**ZC3H15 Zinc finger CCCH domain-containing protein 15 in Sus scrofa**

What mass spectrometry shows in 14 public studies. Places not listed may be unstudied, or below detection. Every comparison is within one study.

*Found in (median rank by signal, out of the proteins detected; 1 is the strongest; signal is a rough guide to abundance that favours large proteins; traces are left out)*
• pancreatic ductal organoids | no. 1800 of 8300 (1 study)
• endometrium | no. 1400 of 5100 (1 study)
• jejunum | no. 1300 of 3500 (1 study)
• pancreas | no. 1900 of 6500 (2 studies, 1500 to 2200)
• anterior pituitary cells | no. 1900 of 6400 (1 study)
• ileum | no. 1300 of 3300 (1 study)
• granulosa cells | no. 1800 of 4300 (1 study)
• stomach fundus | no. 1400 of 2400 (1 study)
• left atrium | no. 2100 of 5200 (1 study)
• left ventricle | no. 2100 of 5000 (1 study)
• right atrium | no. 2300 of 5200 (1 study)
• right ventricle | no. 2300 of 5000 (1 study)
• lung | no. 2600 of 6100 (1 study)
• skeletal muscle | no. 1900 of 3000 (1 study)
• kidney | no. 2200 of 3300 (1 study)
• liver | no. 2900 of 5600 (1 study)
• pituitary gland | no. 4200 of 6400 (1 study)

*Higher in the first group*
• 6 months vs 0 months old, large-body Lijiang pigs [longissimus dorsi muscle of large-body Lijiang pigs]: 1.6× (n=3)
• 6 months vs 0 months old, small-body Lijiang pigs [longissimus dorsi muscle of small-body Lijiang pigs]: 2.1× (n=3)